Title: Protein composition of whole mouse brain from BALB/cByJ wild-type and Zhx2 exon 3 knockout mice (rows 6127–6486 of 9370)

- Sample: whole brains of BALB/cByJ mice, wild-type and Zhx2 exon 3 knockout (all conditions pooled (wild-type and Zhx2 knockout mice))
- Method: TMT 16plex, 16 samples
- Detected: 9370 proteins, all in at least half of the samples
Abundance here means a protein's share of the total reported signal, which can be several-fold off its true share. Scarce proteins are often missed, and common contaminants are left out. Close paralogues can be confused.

RNA polymerase-associated protein LEO1 (Leo1) [Q5XJE5]: 14 ppm; RING finger protein 112 (Rnf112) [Q96DY5]: 14 ppm; THO complex subunit 7 homolog (Thoc7) [Q7TMY4]: 14 ppm; Alpha-mannosidase 2 (Man2a1) [P27046]: 14 ppm; Ras-related protein Rab-22A (Rab22a) [P35285]: 14 ppm; BMP-2-inducible protein kinase (Bmp2k) [Q91Z96]: 14 ppm; Endoplasmic reticulum-Golgi intermediate compartment protein 2 (Ergic2) [Q9CR89]: 14 ppm; Molybdopterin synthase catalytic subunit (Mocs2) [Q9Z223]: 14 ppm; Small ubiquitin-related modifier 2 (Sumo2) [P61957]: 14 ppm; Vacuolar fusion protein MON1 homolog B (Mon1b) [Q8BMQ8]: 14 ppm; Fermitin family homolog 3 (Fermt3) [Q8K1B8]: 14 ppm; Cationic amino acid transporter 2 (Slc7a2) [P18581]: 14 ppm; DDB1- and CUL4-associated factor 10 (Dcaf10) [A2AKB9]: 14 ppm; Tachykinin-3 (Tac3) [P55099]: 14 ppm; Protein DENND6A (Dennd6a) [Q8BH65]: 13 ppm; Cysteine protease ATG4B (Atg4b) [Q8BGE6]: 13 ppm; U3 small nucleolar RNA-associated protein 6 homolog (Utp6) [Q8VCY6]: 13 ppm; High affinity 3',5'-cyclic-AMP phosphodiesterase 7A (Pde7a) [P70453]: 13 ppm; TOG array regulator of axonemal microtubules protein 1 (Togaram1) [Q6A070]: 13 ppm; Putative peptidyl-tRNA hydrolase PTRHD1 (Ptrhd1) [D3Z4S3]: 13 ppm; Flavin-containing monooxygenase 5 (Fmo5) [P97872]: 13 ppm; Alpha/beta-tubulin-N-acetyltransferase 9 (Nat9) [Q3UG98]: 13 ppm; Transducin-like enhancer protein 4 (Tle4) [Q62441]: 13 ppm; Serine/threonine-protein kinase 10 (Stk10) [O55098]: 13 ppm; Phostensin (Ppp1r18) [Q8BQ30]: 13 ppm; Gamma-tubulin complex component 4 (Tubgcp4) [Q9D4F8]: 13 ppm; Supervillin (Svil) [Q8K4L3]: 13 ppm.
Carboxy-terminal domain RNA polymerase II polypeptide A small phosphatase 1 (Ctdsp1) [P58466]: 13 ppm; Protein transport protein Sec61 subunit beta (Sec61b) [Q9CQS8]: 13 ppm; Protein Wiz (Wiz) [O88286]: 13 ppm; Glutathione peroxidase 3 (Gpx3) [P46412]: 13 ppm; DCN1-like protein 4 (Dcun1d4) [Q8CCA0]: 13 ppm; PHD finger protein 20-like protein 1 (Phf20l1) [Q8CCJ9]: 13 ppm; Allograft inflammatory factor 1 (Aif1) [O70200]: 13 ppm; Mechanosensitive cation channel TMEM63A (Tmem63a) [Q91YT8]: 13 ppm; UBX domain-containing protein 2A (Ubxn2a) [Q99KJ0]: 13 ppm; GTP-binding protein 10 (Gtpbp10) [Q8K013]: 13 ppm; Golgi apparatus membrane protein TVP23 homolog B (Tvp23b) [Q9D8T4]: 13 ppm; Protein eva-1 homolog A (Eva1a) [Q91WM6]: 13 ppm; Queuine tRNA-ribosyltransferase accessory subunit 2 (Qtrt2) [B8ZXI1]: 13 ppm; Interferon regulatory factor 2-binding protein 2 (Irf2bp2) [E9Q1P8]: 13 ppm; Small ribosomal subunit protein mS33 (Mrps33) [Q9D2R8]: 13 ppm; Ig gamma-1 chain C region secreted form (Ighg1) [P01868]: 13 ppm; Adenosine receptor A1 (Adora1) [Q60612]: 13 ppm; Cytosolic Fe-S cluster assembly factor NUBP1 (Nubp1) [Q9R060]: 13 ppm; Syndecan-3 (Sdc3) [Q64519]: 13 ppm; Pre-mRNA-processing factor 39 (Prpf39) [Q8K2Z2]: 13 ppm; Protocadherin beta-6 (Pcdhb6/Pcdhb8) [Q91XZ4]: 13 ppm; KICSTOR subunit 2 (Kics2) [Q6P1I3]: 13 ppm; Cyclin-dependent kinase 2-associated protein 1 (Cdk2ap1/Cdk2ap2) [O35207]: 13 ppm; Nibrin (Nbn) [Q9R207]: 13 ppm; Pleckstrin homology-like domain family A member 3 (Phlda3) [Q9WV95]: 13 ppm; Hypoxia-inducible factor 1-alpha inhibitor (Hif1an) [Q8BLR9]: 13 ppm; Conserved oligomeric Golgi complex subunit 8 (Cog8) [Q9JJA2]: 13 ppm.
Elongator complex protein 5 (Elp5) [Q99L85]: 13 ppm; Transcriptional adapter 3 (Tada3) [Q8R0L9]: 13 ppm; Spatacsin (Spg11) [Q3UHA3]: 13 ppm; Mitochondrial basic amino acids transporter (Slc25a29) [Q8BL03]: 13 ppm; Splicing regulatory glutamine/lysine-rich protein 1 (Srek1) [Q8BZX4]: 13 ppm; Male-specific lethal 1 homolog (Msl1) [Q6PDM1]: 13 ppm; FHF complex subunit HOOK-interacting protein 2B (Fhip2b) [Q80YR2]: 13 ppm; Steryl-sulfatase (Sts) [P50427]: 13 ppm; Complement C1q-like protein 3 (C1ql3) [Q9ESN4]: 13 ppm; Mitochondrial import inner membrane translocase subunit Tim21 (Timm21) [Q8CCM6]: 13 ppm; Nucleoporin Nup43 (Nup43) [P59235]: 13 ppm; Pseudouridylate synthase RPUSD2 (Rpusd2) [Q149F1]: 13 ppm; Ribonuclease T2-B (Rnaset2b/Rnaset2a) [C0HKG6]: 13 ppm; Testis-specific Y-encoded-like protein 5 (Tspyl5) [Q69ZB3]: 13 ppm; tRNA (guanine(10)-N(2))-methyltransferase TRMT11 (Trmt11) [Q9CWH5]: 13 ppm; Ecto-NOX disulfide-thiol exchanger 1 (Enox1) [Q8BHR2]: 13 ppm; TOM1-like protein 1 (Tom1l1) [Q923U0]: 13 ppm; DNA-directed RNA polymerase II subunit GRINL1A (Polr2m) [Q6P6I6]: 13 ppm; Kinesin-like protein KIF13A (Kif13a) [Q9EQW7]: 13 ppm; Spliceosome-associated protein CWC27 homolog (Cwc27) [Q3TKY6]: 13 ppm; Ral guanine nucleotide dissociation stimulator-like 1 (Rgl1) [Q60695]: 13 ppm; Protein S100-A11 (S100a11) [P50543]: 13 ppm; Small ribosomal subunit protein mS40 (Mrps18b) [Q99N84]: 13 ppm; Protein Mdm4 (Mdm4) [O35618]: 13 ppm; DNA polymerase delta subunit 3 (Pold3) [Q9EQ28]: 13 ppm; Glycosyltransferase 1 domain-containing protein 1 (Glt1d1) [A4FUP9]: 13 ppm; Serine/threonine-protein kinase D1 (Prkd1) [Q62101]: 13 ppm.
E3 ubiquitin-protein ligase RNF130 (Rnf130) [Q8VEM1]: 13 ppm; PDZ and LIM domain protein 7 (Pdlim7) [Q3TJD7]: 13 ppm; Host cell factor 2 (Hcfc2) [Q9D968]: 13 ppm; Anaphase-promoting complex subunit CDC26 (Cdc26) [Q99JP4]: 13 ppm; ER membrane protein complex subunit 4 (Emc4) [Q9CZX9]: 13 ppm; Pseudouridylate synthase TRUB2, mitochondrial (Trub2) [Q91WG3]: 13 ppm; Serine/threonine-protein phosphatase 4 regulatory subunit 1 (Ppp4r1) [Q8K2V1]: 13 ppm; Netrin receptor UNC5B (Unc5b) [Q8K1S3]: 13 ppm; Lysine-specific demethylase 2A (Kdm2a) [P59997]: 13 ppm; 5-formyltetrahydrofolate cyclo-ligase (Mthfs) [Q9D110]: 13 ppm; Centrosome-associated protein CEP250 (Cep250) [Q60952]: 13 ppm; Cysteine and glycine-rich protein 3 (Csrp3) [P50462]: 13 ppm; HEAT repeat-containing protein 3 (Heatr3) [Q8BQM4]: 13 ppm; Protein tyrosine phosphatase type IVA 1 (Ptp4a1) [Q63739]: 13 ppm; Pannexin-2 (Panx2) [Q6IMP4]: 13 ppm; Potassium voltage-gated channel subfamily A member 3 (Kcna3) [P16390]: 13 ppm; Ectoderm-neural cortex protein 1 (Enc1) [O35709]: 13 ppm; Zinc finger protein 22 (Znf22) [Q9ERU3]: 13 ppm; Apolipoprotein B-100 (Apob) [E9Q414]: 13 ppm; N-alpha-acetyltransferase 20 (Naa20) [P61600]: 13 ppm; CCR4-NOT transcription complex subunit 6-like (Cnot6l) [Q8VEG6]: 13 ppm; Guanylate-binding protein 1 (Gbp1) [Q01514]: 13 ppm; Structural maintenance of chromosomes protein 5 (Smc5) [Q8CG46]: 13 ppm; NACHT domain- and WD repeat-containing protein 1 (Nwd1) [A6H603]: 13 ppm; Serum amyloid A-4 protein (Saa4) [P31532]: 13 ppm; Kinesin-like protein KIFC3 (Kifc3) [O35231]: 13 ppm; Protein arginine methyltransferase NDUFAF7, mitochondrial (Ndufaf7) [Q9CWG8]: 13 ppm.
Macrophage colony-stimulating factor 1 receptor (Csf1r) [P09581]: 13 ppm; High affinity choline transporter 1 (Slc5a7) [Q8BGY9]: 13 ppm; Short transient receptor potential channel 3 (Trpc3) [Q9QZC1]: 13 ppm; COMM domain-containing protein 1 (Commd1) [Q8K4M5]: 13 ppm; MTOR-associated protein MEAK7 (Meak7) [Q8K0P3]: 13 ppm; Speckle targeted PIP5K1A-regulated poly(A) polymerase (Tut1) [Q8R3F9]: 13 ppm; COX assembly mitochondrial protein homolog (Cmc1) [Q9CPZ8]: 13 ppm; Fatty acid-binding protein, adipocyte (Fabp4) [P04117]: 13 ppm; Proline-, glutamic acid- and leucine-rich protein 1 (Pelp1) [Q9DBD5]: 13 ppm; SH3 domain-binding protein 5-like (Sh3bp5l) [Q99LH9]: 13 ppm; Dyslexia-associated protein KIAA0319 homolog (Kiaa0319) [Q5SZV5]: 13 ppm; Ral GTPase-activating protein subunit alpha-2 (Ralgapa2) [A3KGS3]: 13 ppm; Uncharacterized protein C11orf96 homolog (Ag2) [Q3UPL5]: 13 ppm; Octanoyl-[acyl-carrier-protein]:protein N-octanoyltransferase LIPT2, mitochondrial (Lipt2) [Q9D009]: 13 ppm; GTP-binding protein REM 2 (Rem2) [Q8VEL9]: 13 ppm; Large ribosomal subunit protein bL21m (Mrpl21) [Q9D1N9]: 13 ppm; Syndecan-4 (Sdc4) [O35988]: 13 ppm; Activity-regulated cytoskeleton-associated protein (Arc) [Q9WV31]: 13 ppm; Seizure protein 6 (Sez6) [Q7TSK2]: 13 ppm; Protein KTI12 homolog (Kti12) [Q9D1R2]: 13 ppm; PI-PLC X domain-containing protein 2 (Plcxd2) [B2RXA1]: 13 ppm; Glycine receptor subunit alpha-1 (Glra1) [Q64018]: 13 ppm; Angiotensin-converting enzyme 2 (Ace2) [Q8R0I0]: 13 ppm; Golgi-associated plant pathogenesis-related protein 1 (Glipr2) [Q9CYL5]: 13 ppm; Protein-L-isoaspartate O-methyltransferase domain-containing protein 2 (Pcmtd2) [Q8BHD8]: 13 ppm; Polyadenylate-binding protein-interacting protein 2 (Paip2) [Q9D6V8]: 13 ppm; Pleckstrin homology domain-containing family F member 2 (Plekhf2) [Q91WB4]: 13 ppm.
Discoidin, CUB and LCCL domain-containing protein 2 (Dcbld2) [Q91ZV3]: 13 ppm; Syndecan-2 (Sdc2) [P43407]: 13 ppm; Protein mono-ADP-ribosyltransferase PARP3 (Parp3) [Q3ULW8]: 13 ppm; BTB/POZ domain-containing adapter for CUL3-mediated RhoA degradation protein 1 (Kctd13) [Q8BGV7]: 13 ppm; Probable E3 ubiquitin-protein ligase MID2 (Mid2) [Q9QUS6]: 13 ppm; Serine/threonine-protein phosphatase 2A 65 kDa regulatory subunit A beta isoform (Ppp2r1b) [Q7TNP2]: 13 ppm; Intraflagellar transport protein 27 homolog (Ift27) [Q9D0P8]: 13 ppm; Calcium-responsive transactivator (Ss18l1) [Q8BW22]: 13 ppm; Histone-lysine N-methyltransferase EHMT2 (Ehmt2) [Q9Z148]: 13 ppm; Histone deacetylase 3 (Hdac3) [O88895]: 13 ppm; Small nuclear ribonucleoprotein E (Snrpe) [P62305]: 13 ppm; pre-rRNA 2'-O-ribose RNA methyltransferase FTSJ3 (Ftsj3) [Q9DBE9]: 13 ppm; Ribonuclease P protein subunit p30 (Rpp30) [O88796]: 13 ppm; Protein ITPRID2 (Itprid2) [Q922B9]: 13 ppm; Protein phosphatase PTC7 homolog (Pptc7) [Q6NVE9]: 13 ppm; Golgi SNAP receptor complex member 2 (Gosr2) [O35166]: 13 ppm; Torsin-1B (Tor1b) [Q9ER41]: 13 ppm; Transmembrane emp24 domain-containing protein 5 (Tmed5) [Q9CXE7]: 13 ppm; Caspase activity and apoptosis inhibitor 1 (Caap1) [Q8VDY9]: 13 ppm; G patch domain-containing protein 11 (Gpatch11) [Q3UFS4]: 13 ppm; PRELI domain-containing protein 1, mitochondrial (Prelid1) [Q8R107]: 13 ppm; Pre-B-cell leukemia transcription factor 1 (Pbx1) [P41778]: 13 ppm; Nucleolar GTP-binding protein 2 (Gnl2) [Q99LH1]: 13 ppm; E3 ubiquitin-protein ligase CBL-B (Cblb) [Q3TTA7]: 13 ppm; BUD13 homolog (Bud13) [Q8R149]: 13 ppm; Polyamine-transporting ATPase 13A2 (Atp13a2) [Q9CTG6]: 13 ppm; Eukaryotic translation initiation factor 5A-2 (Eif5a2) [Q8BGY2]: 13 ppm.
BRI3-binding protein (Bri3bp) [Q8BXV2]: 13 ppm; Folliculin-interacting protein 1 (Fnip1) [Q68FD7]: 13 ppm; Polypeptide N-acetylgalactosaminyltransferase 13 (Galnt13) [Q8CF93]: 13 ppm; Rho-related BTB domain-containing protein 2 (Rhobtb2) [Q91V93]: 12 ppm; COX assembly mitochondrial protein 2 homolog (Cmc2) [Q8K199]: 12 ppm; ATP-binding cassette sub-family C member 5 (Abcc5) [Q9R1X5]: 12 ppm; Protein CASC3 (Casc3) [Q8K3W3]: 12 ppm; Proteasome activator complex subunit 4 (Psme4) [Q5SSW2]: 12 ppm; Exosome complex component RRP43 (Exosc8) [Q9D753]: 12 ppm; Protein tweety homolog 2 (Ttyh2) [Q3TH73]: 12 ppm; Ubiquinol-cytochrome-c reductase complex assembly factor 3 (Uqcc3) [Q8K2T4]: 12 ppm; Enoyl-CoA hydratase domain-containing protein 2, mitochondrial (Echdc2) [Q3TLP5]: 12 ppm; Pleckstrin (Plek) [Q9JHK5]: 12 ppm; Thioredoxin-like protein 4B (Txnl4b) [Q8BUH1]: 12 ppm; Negative elongation factor D (Nelfcd) [Q922L6]: 12 ppm; COP9 signalosome complex subunit 7b (Cops7b) [Q8BV13]: 12 ppm; Calponin-1 (Cnn1) [Q08091]: 12 ppm; Leucine rich adaptor protein 1 (Lurap1) [Q9D6I9]: 12 ppm; Protein Aster-A (Gramd1a) [Q8VEF1]: 12 ppm; Protein FAM3C (Fam3c) [Q91VU0]: 12 ppm; BH3-interacting domain death agonist (Bid) [P70444]: 12 ppm; Mediator of RNA polymerase II transcription subunit 4 (Med4) [Q9CQA5]: 12 ppm; Calcium/calmodulin-dependent protein kinase type 1G (Camk1g) [Q91VB2]: 12 ppm; Transmembrane protein 70, mitochondrial (Tmem70) [Q921N7]: 12 ppm; Cingulin (Cgn) [P59242]: 12 ppm; DNA-binding protein SMUBP-2 (Ighmbp2) [P40694]: 12 ppm; CTD small phosphatase-like protein 2 (Ctdspl2) [Q8BG15]: 12 ppm.
N-acetylgalactosamine-6-sulfatase (Galns) [Q571E4]: 12 ppm; Lysine-specific demethylase 5C (Kdm5c) [P41230]: 12 ppm; Integrin beta-3 (Itgb3) [O54890]: 12 ppm; 5-aminolevulinate synthase, non-specific, mitochondrial (Alas1) [Q8VC19]: 12 ppm; RelA-associated inhibitor (Ppp1r13l) [Q5I1X5]: 12 ppm; Phosphatidylinositol 4-phosphate 5-kinase type-1 beta (Pip5k1b) [P70181]: 12 ppm; Regulator of G-protein signaling 20 (Rgs20) [Q9QZB1]: 12 ppm; Cysteine protease ATG4C (Atg4c) [Q811C2]: 12 ppm; Atrophin-1 (Atn1) [O35126]: 12 ppm; Ran-binding protein 10 (Ranbp10) [Q6VN19]: 12 ppm; Protein YIF1B (Yif1b) [Q9CX30]: 12 ppm; Unconventional myosin-X (Myo10) [F8VQB6]: 12 ppm; Asc-type amino acid transporter 1 (Slc7a10) [P63115]: 12 ppm; tRNA (guanine-N(7)-)-methyltransferase (Mettl1) [Q9Z120]: 12 ppm; Phosphatidate cytidylyltransferase 1 (Cds1) [P98191]: 12 ppm; Transmembrane protein 178A (Tmem178a) [Q9CZ16]: 12 ppm; Quinone oxidoreductase-like protein 2 (Cryzl2) [Q3UNZ8]: 12 ppm; Microfibrillar-associated protein 3-like (Mfap3l) [Q9D3X9]: 12 ppm; Centriolar satellite-associated tubulin polyglutamylase complex regulator 1 (Cstpp1) [Q8BHR8]: 12 ppm; Smoothelin (Smtn) [Q921U8]: 12 ppm; RING finger and SPRY domain-containing protein 1 (Rspry1) [Q8BVR6]: 12 ppm; Zinc finger protein 62 (Zfp62) [Q8C827]: 12 ppm; Thioredoxin reductase-like selenoprotein T (Selenot) [P62342]: 12 ppm; Actin filament-associated protein 1-like 2 (Afap1l2) [Q5DTU0]: 12 ppm; POU domain, class 3, transcription factor 4 (Pou3f4/Pou3f3) [P62515]: 12 ppm; BTB/POZ domain-containing protein KCTD21 (Kctd21) [Q3URF8]: 12 ppm; Alpha-actinin-3 (Actn3) [O88990]: 12 ppm.
XK-related protein 7 (Xkr7) [Q5GH64]: 12 ppm; Dual specificity phosphatase 28 (Dusp28) [Q8BTR5]: 12 ppm; Vacuolar protein sorting-associated protein 72 homolog (Vps72) [Q62481]: 12 ppm; Thioredoxin domain-containing protein 17 (Txndc17) [Q9CQM5]: 12 ppm; CCR4-NOT transcription complex subunit 7 (Cnot7) [Q60809]: 12 ppm; BMP/retinoic acid-inducible neural-specific protein 3 (Brinp3) [Q499E0]: 12 ppm; Gamma-aminobutyric acid receptor subunit alpha-5 (Gabra5) [Q8BHJ7]: 12 ppm; Myosin regulatory light chain 11 (Myl11) [P97457]: 12 ppm; Ribosome biogenesis protein BRX1 homolog (Brix1) [Q9DCA5]: 12 ppm; Large ribosomal subunit protein mL40 (Mrpl40) [Q9Z2Q5]: 12 ppm; NAD-dependent protein lipoamidase sirtuin-4, mitochondrial (Sirt4) [Q8R216]: 12 ppm; TRIO and F-actin-binding protein (Triobp) [Q99KW3]: 12 ppm; DET1- and DDB1-associated protein 1 (Dda1) [Q9D9Z5]: 12 ppm; RNA-binding protein 45 (Rbm45) [Q8BHN5]: 12 ppm; Transcription factor E3 (Tfe3) [Q64092]: 12 ppm; Amine oxidase [copper-containing] 3 (Aoc3) [O70423]: 12 ppm; Zinc finger protein-like 1 (Zfpl1) [Q9DB43]: 12 ppm; Cytochrome c oxidase assembly protein COX18, mitochondrial (Cox18) [Q8VC74]: 12 ppm; H(+)/Cl(-) exchange transporter 7 (Clcn7) [O70496]: 12 ppm; Centrosomal protein of 104 kDa (Cep104) [Q80V31]: 12 ppm; G protein-activated inward rectifier potassium channel 2 (Kcnj6) [P48542]: 12 ppm; Transport and Golgi organization protein 6 homolog (Tango6) [Q8C3S2]: 12 ppm; Zinc finger and BTB domain-containing protein 20 (Zbtb20) [Q8K0L9]: 12 ppm; Serine palmitoyltransferase 1 (Sptlc1) [O35704]: 12 ppm; HEAT repeat-containing protein 5A (Heatr5a) [Q5PRF0]: 12 ppm; Sodium-dependent neutral amino acid transporter B(0)AT2 (Slc6a15) [Q8BG16]: 12 ppm; SNARE-associated protein Snapin (Snapin) [Q9Z266]: 12 ppm.
Calcium uptake protein 2, mitochondrial (Micu2) [Q8CD10]: 12 ppm; Cytoplasmic dynein 2 intermediate chain 2 (Dync2i2) [Q5U4F6]: 12 ppm; Serine/threonine-protein kinase 26 (Stk26) [Q99JT2]: 12 ppm; Protein N-terminal glutamine amidohydrolase (Ntaq1) [Q80WB5]: 12 ppm; Proline and serine-rich protein 2 (Proser2) [Q8C5R2]: 12 ppm; Protein Shroom1 (Shroom1) [Q5SX79]: 12 ppm; p21-activated protein kinase-interacting protein 1 (Pak1ip1) [Q9DCE5]: 12 ppm; E3 ubiquitin-protein ligase synoviolin (Syvn1) [Q9DBY1]: 12 ppm; Transcription factor JunD (Jund) [P15066]: 12 ppm; Synapse differentiation-inducing gene protein 1 (Syndig1) [A2ANU3]: 12 ppm; Histone deacetylase complex subunit SAP130 (Sap130) [Q8BIH0]: 12 ppm; Deoxyhypusine hydroxylase (Dohh) [Q99LN9]: 12 ppm; Eukaryotic translation initiation factor 1A (Eif1a) [Q60872]: 12 ppm; Bcl2-associated agonist of cell death (Bad) [Q61337]: 12 ppm; Cytochrome P450 7B1 (Cyp7b1) [Q60991]: 12 ppm; Transducin beta-like protein 3 (Tbl3) [Q8C4J7]: 12 ppm; Sterile alpha motif domain-containing protein 12 (Samd12) [Q0VE29]: 12 ppm; CDK-activating kinase assembly factor MAT1 (Mnat1) [P51949]: 12 ppm; Ephrin type-B receptor 1 (Ephb1) [Q8CBF3]: 12 ppm; RNA-binding protein 24 (Rbm24/Rbm38) [D3Z4I3]: 12 ppm; Gap junction gamma-2 protein (Gjc2) [Q8BQU6]: 12 ppm; MKI67 FHA domain-interacting nucleolar phosphoprotein (Nifk) [Q91VE6]: 12 ppm; DDB1- and CUL4-associated factor 13 (Dcaf13) [Q6PAC3]: 12 ppm; U3 small nucleolar RNA-associated protein 14 homolog A (Utp14a) [Q640M1]: 12 ppm; Potassium voltage-gated channel subfamily KQT member 3 (Kcnq3) [Q8K3F6]: 12 ppm; Cerebellar degeneration-related protein 2 (Cdr2) [P97817]: 12 ppm; Complement C1q subcomponent subunit A (C1qa) [P98086]: 12 ppm.
SWI/SNF-related matrix-associated actin-dependent regulator of chromatin subfamily D member 2 (Smarcd2) [Q99JR8]: 12 ppm; Glutaredoxin-2, mitochondrial (Glrx2) [Q923X4]: 12 ppm; Dual 3',5'-cyclic-AMP and -GMP phosphodiesterase 11A (Pde11a) [P0C1Q2]: 12 ppm; Succinate dehydrogenase assembly factor 2, mitochondrial (Sdhaf2) [Q8C6I2]: 12 ppm; Apolipoprotein D (Apod) [P51910]: 12 ppm; KICSTOR complex protein ITFG2 (Itfg2) [Q91WI7]: 12 ppm; PWWP domain-containing DNA repair factor 3A (Pwwp3a) [Q6DID5]: 12 ppm; A-type potassium channel modulatory protein KCNIP2 (Kcnip2) [Q9JJ69]: 12 ppm; F-box/SPRY domain-containing protein 1 (Fbxo45) [Q8K3B1]: 12 ppm; Diphthine methyl ester synthase (Dph5) [Q9CWQ0]: 12 ppm; Proto-oncogene c-Rel (Rel) [P15307]: 12 ppm; Stathmin-4 (Stmn4) [P63042]: 12 ppm; Neural proliferation differentiation and control protein 1 (Npdc1) [Q64322]: 12 ppm; E3 ubiquitin-protein ligase MARCHF5 (Marchf5) [Q3KNM2]: 12 ppm; Integrator complex subunit 7 (Ints7) [Q7TQK1]: 12 ppm; Lactosylceramide alpha-2,3-sialyltransferase (St3gal5) [O88829]: 12 ppm; E3 SUMO-protein ligase PIAS1 (Pias1) [O88907]: 12 ppm; E3 ubiquitin-protein ligase TRAF7 (Traf7) [Q922B6]: 12 ppm; Reticulophagy regulator 1 (Retreg1) [Q8VE91]: 12 ppm; Cochlin (Coch) [Q62507]: 12 ppm; Short transient receptor potential channel 4-associated protein (Trpc4ap) [Q9JLV2]: 12 ppm; Replication factor C subunit 4 (Rfc4) [Q99J62]: 12 ppm; Coiled-coil-helix-coiled-coil-helix domain-containing protein 2 (Chchd2) [Q9D1L0]: 12 ppm; Early estrogen-induced gene 1 protein (Eeig1) [Q78T81]: 12 ppm; General receptor for phosphoinositides 1-associated scaffold protein (Tamalin) [Q9JJA9]: 12 ppm; E3 ubiquitin-protein ligase ZFP91 (Zfp91) [Q62511]: 12 ppm; CMP-N-acetylneuraminate-beta-1,4-galactoside alpha-2,3-sialyltransferase (St3gal3) [P97325]: 12 ppm.
Prepronociceptin (Pnoc) [Q64387]: 12 ppm; Beta-catenin-interacting protein 1 (Ctnnbip1) [Q9JJN6]: 12 ppm; DDB1- and CUL4-associated factor 1 (Dcaf1) [Q80TR8]: 12 ppm; Plasma alpha-L-fucosidase (Fuca2) [Q99KR8]: 12 ppm; ER membrane protein complex subunit 10 (Emc10) [Q3TAS6]: 11 ppm; AP-4 complex accessory subunit RUSC1 (Rusc1) [Q8BG26]: 11 ppm; N6-Methyl-AMP deaminase (Mapda) [Q80SY6]: 11 ppm; Serine/threonine-protein kinase NLK (Nlk) [O54949]: 11 ppm; DNA-directed RNA polymerases I and III subunit RPAC1 (Polr1c) [P52432]: 11 ppm; Fibroblast growth factor receptor 2 (Fgfr2) [P21803]: 11 ppm; NPC intracellular cholesterol transporter 2 (Npc2) [Q9Z0J0]: 11 ppm; Vesicle-associated membrane protein 8 (Vamp8) [O70404]: 11 ppm; Guanine nucleotide-binding protein G(I)/G(S)/G(O) subunit gamma-4 (Gng4) [P50153]: 11 ppm; Ankyrin repeat and SOCS box protein 6 (Asb6) [Q91ZU1]: 11 ppm; Semaphorin-6D (Sema6d) [Q76KF0]: 11 ppm; Endoribonuclease Dicer (Dicer1) [Q8R418]: 11 ppm; Multivesicular body subunit 12A (Mvb12a) [Q78HU3]: 11 ppm; Zinc-regulated GTPase metalloprotein activator 1 (Zng1) [Q8VEH6]: 11 ppm; Splicing factor 3B subunit 4 (Sf3b4) [Q8QZY9]: 11 ppm; Protein ILRUN (Ilrun) [Q3TT38]: 11 ppm; Lysine-specific demethylase 5A (Kdm5a) [Q3UXZ9]: 11 ppm; Alpha-ketoglutarate-dependent dioxygenase alkB homolog 3 (Alkbh3) [Q8K1E6]: 11 ppm; N(4)-(beta-N-acetylglucosaminyl)-L-asparaginase (Aga) [Q64191]: 11 ppm; Probable tRNA(His) guanylyltransferase (Thg1l) [Q9CY52]: 11 ppm; Cytoplasmic dynein 2 light intermediate chain 1 (Dync2li1) [Q8K0T2]: 11 ppm; Breast cancer metastasis-suppressor 1-like protein (Brms1l) [Q3U1T3]: 11 ppm; Voltage-gated delayed rectifier potassium channel KCNH5 (Kcnh5) [Q920E3]: 11 ppm.
Protein arginine N-methyltransferase 7 (Prmt7) [Q922X9]: 11 ppm; Trimethyllysine dioxygenase, mitochondrial (Tmlhe) [Q91ZE0]: 11 ppm; Large ribosomal subunit protein uL14m (Mrpl14) [Q9D1I6]: 11 ppm; Zinc finger protein 318 (Znf318) [Q99PP2]: 11 ppm; G kinase-anchoring protein 1 (Gkap1) [Q9JMB0]: 11 ppm; E3 ubiquitin-protein ligase RNF114 (Rnf114) [Q9ET26]: 11 ppm; F-box only protein 21 (Fbxo21) [Q8VDH1]: 11 ppm; UPF0500 protein C1orf216 homolog (Q8BP99): 11 ppm; Prosaposin receptor GPR37 (Gpr37) [Q9QY42]: 11 ppm; N-acylethanolamine-hydrolyzing acid amidase (Naaa) [Q9D7V9]: 11 ppm; BTB/POZ domain-containing protein KCTD5 (Kctd5) [Q8VC57]: 11 ppm; DISP complex protein LRCH3 (Lrch3) [Q8BVU0]: 11 ppm; Calcitonin gene-related peptide type 1 receptor (Calcrl) [Q9R1W5]: 11 ppm; CDK5 and ABL1 enzyme substrate 2 (Cables2) [Q8K3M5]: 11 ppm; PTB domain-containing engulfment adapter protein 1 (Gulp1) [Q8K2A1]: 11 ppm; Talin rod domain-containing protein 1 (Tlnrd1) [Q9ERE8]: 11 ppm; Cholinesterase (Bche) [Q03311]: 11 ppm; Pecanex-like protein 1 (Pcnx1) [Q9QYC1]: 11 ppm; TLC domain-containing protein 4 (Tlcd4) [Q8CGF5]: 11 ppm; Sodium leak channel NALCN (Nalcn) [Q8BXR5]: 11 ppm; Zinc finger protein 281 (Znf281) [Q99LI5]: 11 ppm; F-BAR and double SH3 domains protein 1 (Fchsd1) [Q6PFY1]: 11 ppm; Translation machinery-associated protein 7 (Tma7) [Q8K003]: 11 ppm; Transmembrane protein 62 (Tmem62) [Q8BXJ9]: 11 ppm; Uncharacterized protein KIAA1143 homolog (Q8K039): 11 ppm; DNA-directed RNA polymerase II subunit RPB9 (Polr2i) [P60898]: 11 ppm; Circadian locomoter output cycles protein kaput (Clock) [O08785]: 11 ppm.
Paraneoplastic antigen Ma3 homolog (Pnma3) [Q8JZW8]: 11 ppm; CDGSH iron-sulfur domain-containing protein 2 (Cisd2) [Q9CQB5]: 11 ppm; DEP domain-containing mTOR-interacting protein (Deptor) [Q570Y9]: 11 ppm; Disintegrin and metalloproteinase domain-containing protein 17 (Adam17) [Q9Z0F8]: 11 ppm; CXXC-type zinc finger protein 1 (Cxxc1) [Q9CWW7]: 11 ppm; Sodium- and chloride-dependent creatine transporter 1 (Slc6a8) [Q8VBW1]: 11 ppm; Complement C5 (C5) [P06684]: 11 ppm; Mediator of RNA polymerase II transcription subunit 24 (Med24) [Q99K74]: 11 ppm; Transcription initiation factor TFIID subunit 5 (Taf5) [Q8C092]: 11 ppm.